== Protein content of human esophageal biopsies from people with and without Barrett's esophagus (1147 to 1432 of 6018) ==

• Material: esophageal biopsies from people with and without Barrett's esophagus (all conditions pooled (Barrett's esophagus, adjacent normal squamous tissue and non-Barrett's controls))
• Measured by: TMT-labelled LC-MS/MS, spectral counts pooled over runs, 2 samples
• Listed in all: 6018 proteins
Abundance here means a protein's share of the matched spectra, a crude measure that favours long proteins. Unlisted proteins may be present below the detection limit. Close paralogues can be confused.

• Afamin (AFM) [0.02%]
• Inverted formin-2 (INF2) [0.02%]
• Heme oxygenase 2 (HMOX2) [0.02%]
• ADP/ATP translocase 3 (SLC25A6) [0.02%]
• Tumor protein D54 (TPD52L2) [0.02%]
• Antileukoproteinase (SLPI) [0.02%]
• Small ribosomal subunit protein eS26 (RPS26) [0.02%]
• Adenosine kinase (ADK) [0.02%]
• Serpin H1 (SERPINH1) [0.02%]
• Alpha-1-acid glycoprotein 1 (ORM1) [0.02%]
• Amino acid transporter heavy chain SLC3A2 (SLC3A2) [0.02%]
• Cleavage and polyadenylation specificity factor subunit 5 (NUDT21) [0.02%]
• Serine/threonine-protein kinase MRCK beta (CDC42BPB) [0.02%]
• Large ribosomal subunit protein eL24 (RPL24) [0.02%]
• Carnitine O-acetyltransferase (CRAT) [0.02%]
• 26S proteasome non-ATPase regulatory subunit 12 (PSMD12) [0.02%]
• Nucleolar RNA helicase 2 (DDX21) [0.02%]
• ATP-binding cassette sub-family F member 1 (ABCF1) [0.02%]
• Phosphoglucomutase-like protein 5 (PGM5) [0.02%]
• Signal peptidase complex subunit 2 (SPCS2) [0.02%]
• Large ribosomal subunit protein eL33 (RPL35A) [0.02%]
• Actin-related protein 2/3 complex subunit 1B (ARPC1B) [0.02%]
• Phosphatidylinositol transfer protein beta isoform (PITPNB) [0.02%]
• 3-mercaptopyruvate sulfurtransferase (MPST) [0.02%]
• Large ribosomal subunit protein uL29 (RPL35) [0.02%]
• Poly(rC)-binding protein 2 (PCBP2) [0.02%]
• OCIA domain-containing protein 2 (OCIAD2) [0.02%]
• Dual specificity mitogen-activated protein kinase kinase 2 (MAP2K2) [0.02%]
• Nascent polypeptide-associated complex subunit alpha, muscle-specific form (NACA) [0.02%]
• Vacuolar protein sorting-associated protein 29 (VPS29) [0.02%]
• Enoyl-CoA delta isomerase 2 (ECI2) [0.02%]
• Large ribosomal subunit protein eL29 (RPL29) [0.019%]
• Neurobeachin-like protein 2 (NBEAL2) [0.019%]
• Dolichyl-diphosphooligosaccharide--protein glycosyltransferase subunit STT3B (STT3B) [0.019%]
• Adenosine deaminase (ADA) [0.019%]
• All-trans-retinol dehydrogenase [NAD(+)] ADH1B (ADH1B) [0.019%]
• rRNA 2'-O-methyltransferase fibrillarin (FBL) [0.019%]
• DnaJ homolog subfamily A member 2 (DNAJA2) [0.019%]
• Ornithine aminotransferase, mitochondrial (OAT) [0.019%]
• Ras-related protein Ral-A (RALA) [0.019%]
• Coatomer subunit epsilon (COPE) [0.019%]
• Small ribosomal subunit protein uS10 (RPS20) [0.019%]
• Visinin-like protein 1 (VSNL1) [0.019%]
• NADH dehydrogenase [ubiquinone] 1 alpha subcomplex subunit 8 (NDUFA8) [0.019%]
• Proteasome adapter and scaffold protein ECM29 (ECPAS) [0.019%]
• Supervillin (SVIL) [0.019%]
• Spectrin alpha chain, erythrocytic 1 (SPTA1) [0.019%]
• Small ribosomal subunit protein uS12 (RPS23) [0.019%]
• Scaffold attachment factor B1 (SAFB) [0.019%]
• Apoptotic chromatin condensation inducer in the nucleus (ACIN1) [0.019%]
• Eukaryotic translation initiation factor 3 subunit G (EIF3G) [0.019%]
• Proliferating cell nuclear antigen (PCNA) [0.019%]
• Tricarboxylate transport protein, mitochondrial (SLC25A1) [0.019%]
• Serine hydroxymethyltransferase, cytosolic (SHMT1) [0.019%]
• Reticulon-4 (RTN4) [0.019%]
• Epithelial splicing regulatory protein 1 (ESRP1) [0.019%]
• Biglycan (BGN) [0.019%]
• ELAV-like protein 1 (ELAVL1) [0.019%]
• AP-1 complex subunit mu-2 (AP1M2) [0.019%]
• Inter-alpha-trypsin inhibitor heavy chain H4 (ITIH4) [0.019%]
• Histidine-rich glycoprotein (HRG) [0.019%]
• Vesicle-associated membrane protein-associated protein B/C (VAPB) [0.019%]
• Thioredoxin domain-containing protein 17 (TXNDC17) [0.019%]
• Cystatin-A (CSTA) [0.019%]
• Mitochondrial carrier homolog 2 (MTCH2) [0.019%]
• 1,4-alpha-glucan-branching enzyme (GBE1) [0.019%]
• CD109 antigen (CD109) [0.019%]
• Collagen alpha-2(I) chain (COL1A2) [0.019%]
• Protein arginine N-methyltransferase 5 (PRMT5) [0.019%]
• Transportin-1 (TNPO1) [0.019%]
• Gastricsin (PGC) [0.019%]
• Protein transport protein Sec61 subunit alpha isoform 1 (SEC61A1) [0.019%]
• RNA-binding protein RO60 (RO60) [0.019%]
• Eukaryotic translation initiation factor 6 (EIF6) [0.019%]
• Thioredoxin-like protein 1 (TXNL1) [0.019%]
• Brain acid soluble protein 1 (BASP1) [0.019%]
• Vacuolar protein sorting-associated protein 26A (VPS26A) [0.019%]
• Proteasome subunit beta type-1 (PSMB1) [0.019%]
• Serine/arginine-rich splicing factor 7 (SRSF7) [0.019%]
• Aldehyde dehydrogenase X, mitochondrial (ALDH1B1) [0.019%]
• Gamma-soluble NSF attachment protein (NAPG) [0.019%]
• Xaa-Pro dipeptidase (PEPD) [0.019%]
• Malignant T-cell-amplified sequence 1 (MCTS1) [0.019%]
• Large ribosomal subunit protein eL36 (RPL36) [0.019%]
• Chymotrypsinogen B2 (CTRB2) [0.019%]
• Laminin subunit alpha-3 (LAMA3) [0.019%]
• CCR4-NOT transcription complex subunit 1 (CNOT1) [0.019%]
• Pyruvate carboxylase, mitochondrial (PC) [0.019%]
• Cordon-bleu protein-like 1 (COBLL1) [0.019%]
• A-kinase anchor protein 13 (AKAP13) [0.019%]
• Pre-mRNA-processing factor 6 (PRPF6) [0.019%]
• La-related protein 1 (LARP1) [0.019%]
• BAR/IMD domain-containing adapter protein 2-like 1 (BAIAP2L1) [0.019%]
• Signal recognition particle subunit SRP54 (SRP54) [0.019%]
• Serrate RNA effector molecule homolog (SRRT) [0.019%]
• SUN domain-containing protein 2 (SUN2) [0.019%]
• Inter-alpha-trypsin inhibitor heavy chain H1 (ITIH1) [0.019%]
• TOM1-like protein 2 (TOM1L2) [0.019%]
• Junctional adhesion molecule A (F11R) [0.019%]
• Medium-chain acyl-CoA ligase ACSF2, mitochondrial (ACSF2) [0.019%]
• BICD family-like cargo adapter 2 (BICDL2) [0.019%]
• Zinc-alpha-2-glycoprotein (AZGP1) [0.019%]
• Adenylosuccinate synthetase isozyme 2 (ADSS2) [0.019%]
• Keratin, type II cytoskeletal 6C (KRT6C) [0.019%]
• Pre-mRNA-processing factor 40 homolog A (PRPF40A) [0.019%]
• Aldo-keto reductase family 1 member C1 (AKR1C1) [0.019%]
• S-adenosylmethionine synthase isoform type-2 (MAT2A) [0.019%]
• Actin-related protein 2/3 complex subunit 5 (ARPC5) [0.019%]
• Poly(U)-binding-splicing factor PUF60 (PUF60) [0.019%]
• Cytochrome b-c1 complex subunit 7 (UQCRB) [0.019%]
• Sorcin (SRI) [0.019%]
• Phosphomevalonate kinase (PMVK) [0.018%]
• Large ribosomal subunit protein uL15 (RPL27A) [0.018%]
• Putative protein-lysine deacylase ABHD14B (ABHD14B) [0.018%]
• High mobility group protein B2 (HMGB2) [0.018%]
• Spectrin beta chain, erythrocytic (SPTB) [0.018%]
• Serine/threonine-protein kinase 24 (STK24) [0.018%]
• Ubiquitin carboxyl-terminal hydrolase 14 (USP14) [0.018%]
• Kunitz-type protease inhibitor 1 (SPINT1) [0.018%]
• Nuclear pore complex protein Nup153 (NUP153) [0.018%]
• GDP-L-fucose synthase (GFUS) [0.018%]
• Calpain-5 (CAPN5) [0.018%]
• 2-hydroxyacyl-CoA lyase 2 (ILVBL) [0.018%]
• Prostaglandin E synthase 2 (PTGES2) [0.018%]
• Adipocyte plasma membrane-associated protein (APMAP) [0.018%]
• Jupiter microtubule associated homolog 2 (JPT2) [0.018%]
• Phosphoacetylglucosamine mutase (PGM3) [0.018%]
• Glycerol-3-phosphate dehydrogenase 1-like protein (GPD1L) [0.018%]
• Alpha-2-HS-glycoprotein (AHSG) [0.018%]
• Mitochondrial import inner membrane translocase subunit TIM44 (TIMM44) [0.018%]
• Putative RNA-binding protein Luc7-like 2 (LUC7L2) [0.018%]
• Transmembrane emp24 domain-containing protein 9 (TMED9) [0.018%]
• Importin subunit alpha-7 (KPNA6) [0.018%]
• Protein AMBP (AMBP) [0.018%]
• Guanine nucleotide-binding protein G(i) subunit alpha-3 (GNAI3) [0.018%]
• Keratin, type I cytoskeletal 9 (KRT9) [0.018%]
• Cingulin (CGN) [0.018%]
• AP-3 complex subunit delta-1 (AP3D1) [0.018%]
• V-set and immunoglobulin domain-containing protein 10-like (VSIG10L) [0.018%]
• SH3 domain-binding protein 1 (SH3BP1) [0.018%]
• Epidermal retinol dehydrogenase 2 (SDR16C5) [0.018%]
• Protein NOXP20 (FAM114A1) [0.018%]
• UDP-glucuronosyltransferase 1A7 (UGT1A7) [0.018%]
• Mitogen-activated protein kinase 3 (MAPK3) [0.018%]
• Barrier-to-autointegration factor (BANF1) [0.018%]
• Eukaryotic peptide chain release factor subunit 1 (ETF1) [0.018%]
• Superkiller complex protein 3 (SKIC3) [0.018%]
• Structural maintenance of chromosomes protein 3 (SMC3) [0.018%]
• KH domain-containing, RNA-binding, signal transduction-associated protein 1 (KHDRBS1) [0.018%]
• Ankyrin repeat domain-containing protein 35 (ANKRD35) [0.018%]
• LLGL scribble cell polarity complex component 2 (LLGL2) [0.018%]
• Synaptotagmin-like protein 1 (SYTL1) [0.018%]
• Small ribosomal subunit protein uS19 (RPS15) [0.018%]
• Sterol-4-alpha-carboxylate 3-dehydrogenase, decarboxylating (NSDHL) [0.018%]
• Transmembrane 9 superfamily member 4 (TM9SF4) [0.018%]
• Prenylcysteine oxidase 1 (PCYOX1) [0.018%]
• Endoplasmic reticulum metallopeptidase 1 (ERMP1) [0.018%]
• Arfaptin-1 (ARFIP1) [0.018%]
• Charged multivesicular body protein 4b (CHMP4B) [0.018%]
• Calcineurin B homologous protein 1 (CHP1) [0.018%]
• Microfibril-associated glycoprotein 4 (MFAP4) [0.018%]
• von Willebrand factor A domain-containing protein 8 (VWA8) [0.017%, detected in 1 of 2]
• Propionyl-CoA carboxylase beta chain, mitochondrial (PCCB) [0.017%]
• Progranulin (GRN) [0.017%]
• 3-hydroxyisobutyrate dehydrogenase, mitochondrial (HIBADH) [0.017%]
• Rab GTPase-activating protein 1 (RABGAP1) [0.017%]
• Cysteine-rich protein 1 (CRIP1) [0.017%]
• AP-2 complex subunit alpha-2 (AP2A2) [0.017%]
• SUMO-activating enzyme subunit 2 (UBA2) [0.017%]
• Syntaxin-binding protein 3 (STXBP3) [0.017%]
• Thioredoxin reductase 1, cytoplasmic (TXNRD1) [0.017%]
• Optineurin (OPTN) [0.017%]
• Glutaredoxin-3 (GLRX3) [0.017%]
• Golgi membrane protein 1 (GOLM1) [0.017%]
• Septin-10 (SEPTIN10) [0.017%]
• Methionine adenosyltransferase 2 subunit beta (MAT2B) [0.017%]
• Oxaloacetate tautomerase FAHD1, mitochondrial (FAHD1) [0.017%]
• Golgi reassembly-stacking protein 2 (GORASP2) [0.017%]
• High mobility group protein HMG-I/HMG-Y (HMGA1) [0.017%]
• Sodium/potassium-transporting ATPase subunit beta-3 (ATP1B3) [0.017%]
• Phosphomannomutase 2 (PMM2) [0.017%]
• Inosine triphosphate pyrophosphatase (ITPA) [0.017%]
• Small COPII coat GTPase SAR1A (SAR1A) [0.017%]
• Reticulocalbin-1 (RCN1) [0.017%]
• Methylglutaconyl-CoA hydratase, mitochondrial (AUH) [0.017%]
• Non-histone chromosomal protein HMG-14 (HMGN1) [0.017%]
• Unconventional myosin-Vb (MYO5B) [0.017%]
• Epidermal growth factor receptor (EGFR) [0.017%]
• Echinoderm microtubule-associated protein-like 4 (EML4) [0.017%]
• Isocitrate dehydrogenase [NAD] subunit alpha, mitochondrial (IDH3A) [0.017%]
• Protein PML (PML) [0.017%]
• Serine/threonine-protein kinase MARK2 (MARK2) [0.017%]
• Acetyl-coenzyme A synthetase, cytoplasmic (ACSS2) [0.017%]
• Diacylglycerol kinase alpha (DGKA) [0.017%]
• Proteasome subunit beta type-5 (PSMB5) [0.017%]
• Microfibrillar-associated protein 5 (MFAP5) [0.017%]
• Cytoplasmic dynein 1 intermediate chain 2 (DYNC1I2) [0.017%]
• Signal transducer and activator of transcription 6 (STAT6) [0.017%]
• Signal recognition particle receptor subunit alpha (SRPRA) [0.017%]
• Guanine nucleotide-binding protein G(s) subunit alpha isoforms short (GNAS) [0.017%]
• 2-oxoisovalerate dehydrogenase subunit beta, mitochondrial (BCKDHB) [0.017%]
• Guanylate-binding protein 2 (GBP2) [0.017%]
• Prothymosin alpha (PTMA) [0.017%]
• Ubiquitin-like-conjugating enzyme ATG3 (ATG3) [0.017%]
• THUMP domain-containing protein 1 (THUMPD1) [0.017%]
• Proteasome subunit beta type-6 (PSMB6) [0.017%]
• Small nuclear ribonucleoprotein-associated proteins B and B' (SNRPB) [0.017%]
• DNA repair protein RAD50 (RAD50) [0.017%, detected in 1 of 2]
• BOS complex subunit NOMO3 (NOMO3) [0.017%]
• Aspartate--tRNA ligase, mitochondrial (DARS2) [0.017%]
• DnaJ homolog subfamily C member 7 (DNAJC7) [0.017%]
• Ubiquitin carboxyl-terminal hydrolase 47 (USP47) [0.017%]
• Caveolin-1 (CAV1) [0.017%]
• Small ribosomal subunit protein eS28 (RPS28) [0.017%]
• Fibulin-1 (FBLN1) [0.017%]
• Large ribosomal subunit protein eL43 (RPL37A) [0.017%]
• Endoplasmic reticulum resident protein 44 (ERP44) [0.017%]
• PDZ and LIM domain protein 2 (PDLIM2) [0.017%]
• Syntaxin-12 (STX12) [0.017%]
• RAB11-binding protein RELCH (RELCH) [0.017%]
• Prostaglandin E synthase 3 (PTGES3) [0.017%]
• Cytidine deaminase (CDA) [0.017%]
• Mitotic checkpoint protein BUB3 (BUB3) [0.017%]
• Proteasome subunit alpha type-5 (PSMA5) [0.017%]
• Adenylate kinase 4, mitochondrial (AK4) [0.017%]
• Myristoylated alanine-rich C-kinase substrate (MARCKS) [0.017%]
• Lysophospholipase D GDPD3 (GDPD3) [0.017%]
• Proteasome subunit beta type-7 (PSMB7) [0.017%]
• Myosin-10 (MYH10) [0.016%]
• Cullin-2 (CUL2) [0.016%]
• 1-phosphatidylinositol 4,5-bisphosphate phosphodiesterase beta-3 (PLCB3) [0.016%]
• Superkiller complex protein 2 (SKIC2) [0.016%]
• Replication protein A 70 kDa DNA-binding subunit (RPA1) [0.016%]
• Exocyst complex component 1 (EXOC1) [0.016%]
• ER membrane protein complex subunit 1 (EMC1) [0.016%]
• Bifunctional epoxide hydrolase 2 (EPHX2) [0.016%]
• Lanosterol synthase (LSS) [0.016%]
• GMP synthase [glutamine-hydrolyzing] (GMPS) [0.016%]
• Tumor susceptibility gene 101 protein (TSG101) [0.016%]
• Dehydrogenase/reductase SDR family member 7 (DHRS7) [0.016%]
• Transducin beta-like protein 2 (TBL2) [0.016%]
• Acid ceramidase (ASAH1) [0.016%]
• Glutathione S-transferase Mu 1 (GSTM1) [0.016%]
• PDZ and LIM domain protein 7 (PDLIM7) [0.016%]
• PEST proteolytic signal-containing nuclear protein (PCNP) [0.016%]
• Protein S100-A4 (S100A4) [0.016%]
• Ribose-phosphate pyrophosphokinase 2 (PRPS2) [0.016%]
• RNA-binding protein 47 (RBM47) [0.016%]
• Ubiquitin-conjugating enzyme E2 N (UBE2N) [0.016%]
• Serine/threonine-protein phosphatase 2A activator (PTPA) [0.016%]
• Cytosolic acyl coenzyme A thioester hydrolase (ACOT7) [0.016%]
• Mitochondrial import inner membrane translocase subunit Tim13 (TIMM13) [0.016%]
• Programmed cell death protein 6 (PDCD6) [0.016%]
• Glutathione peroxidase 1 (GPX1) [0.016%]
• ATP synthase F(0) complex subunit g, mitochondrial (ATP5MG) [0.016%]
• Tubulin alpha-4A chain (TUBA4A) [0.016%]
• Chymase (CMA1) [0.016%]
• E3 ubiquitin-protein ligase MYCBP2 (MYCBP2) [0.016%]
• COP9 signalosome complex subunit 4 (COPS4) [0.016%]
• Golgin subfamily A member 2 (GOLGA2) [0.016%]
• CD2-associated protein (CD2AP) [0.016%]
• Bifunctional 3'-phosphoadenosine 5'-phosphosulfate synthase 1 (PAPSS1) [0.016%]
• Protein disulfide-isomerase A5 (PDIA5) [0.016%]
• Nuclear pore complex protein Nup93 (NUP93) [0.016%]
• Actin-related protein 2/3 complex subunit 3 (ARPC3) [0.016%]
• Probable ATP-dependent RNA helicase DDX23 (DDX23) [0.016%]
• NAD-dependent malic enzyme, mitochondrial (ME2) [0.016%]
• Calponin-1 (CNN1) [0.016%]
• ATP-dependent RNA helicase DDX19A (DDX19A) [0.016%]
• Heterogeneous nuclear ribonucleoprotein A/B (HNRNPAB) [0.016%]
• Ubiquitin-like protein NEDD8 (NEDD8) [0.016%]
• Glutathione S-transferase Mu 3 (GSTM3) [0.016%]
• Arf-GAP with coiled-coil, ANK repeat and PH domain-containing protein 2 (ACAP2) [0.016%]
• Eukaryotic initiation factor 4A-II (EIF4A2) [0.016%]
• Phenazine biosynthesis-like domain-containing protein (PBLD) [0.016%]
• Caprin-1 (CAPRIN1) [0.016%]
• ADP-ribosylation factor GTPase-activating protein 3 (ARFGAP3) [0.016%]
• Enoyl-CoA delta isomerase 1, mitochondrial (ECI1) [0.016%]
• Monoglyceride lipase (MGLL) [0.016%]
• Acyl carrier protein, mitochondrial (NDUFAB1) [0.016%]
• Small ribosomal subunit protein eS27 (RPS27) [0.016%]
• NHP2-like protein 1 (SNU13) [0.016%]
• Carbonic anhydrase 9 (CA9) [0.016%]
• Transcription factor A, mitochondrial (TFAM) [0.016%]
• Crk-like protein (CRKL) [0.016%]
• Acyl-coenzyme A thioesterase 11 (ACOT11) [0.016%]